## SM 18:2;O2/23:0

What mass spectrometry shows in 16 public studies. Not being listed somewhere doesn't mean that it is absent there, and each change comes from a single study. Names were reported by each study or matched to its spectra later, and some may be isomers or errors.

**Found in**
• blood plasma (Mus musculus) [4 studies]
• blood plasma (Homo sapiens) [3 studies]
• blood serum (Homo sapiens) [2 studies]
• subcutaneous adipose tissue (Homo sapiens) [1 study]
• visceral adipose tissue (Homo sapiens) [1 study]
• SKOV3IP1 cells (Homo sapiens) [1 study]
• adipocytes (Homo sapiens) [1 study]
• dried blood spots (Homo sapiens) [1 study]
• HT-1080 cells (Homo sapiens) [1 study]
• adrenal gland (Mus musculus) [1 study]
• brown adipose tissue (Mus musculus) [1 study]
• kidney (Mus musculus) [1 study]
• white adipose tissue (Mus musculus) [1 study]
• heart (Mus musculus) [1 study]
• lung (Mus musculus) [1 study]
• lung (Mus musculus with Mycobacterium tuberculosis) [1 study]
• adipose tissue (Mus musculus) [1 study]
• heart ventricle (Mus musculus) [1 study]

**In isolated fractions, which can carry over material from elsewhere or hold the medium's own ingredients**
• skeletal muscle, mitochondria (Homo sapiens) [1 study]
• kidney cortex, mitochondria (Rattus norvegicus) [1 study]

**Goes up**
• ventricles of 26-week-old female mice; dilated cardiomyopathy vs non-transgenic, both on standard chow: 2.2-fold (n=8)
• ventricles of 26-week-old male mice; alkylglycerol diet vs standard chow, in dilated cardiomyopathy: 1.5-fold (n=8)

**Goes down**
• plasma of 36-week-old non-obese diabetic (NOD) mice; diabetic (type 1 diabetes) vs non-diabetic: 2.5-fold (n=30)
• blood plasma of 26-week-old female mice; alkylglycerol diet vs standard chow, in non-transgenic mice: 2-fold (n=11)
• lung of adult female BALB/c mice; 12 weeks after Mycobacterium tuberculosis infection vs uninfected: 1.6-fold (n=5)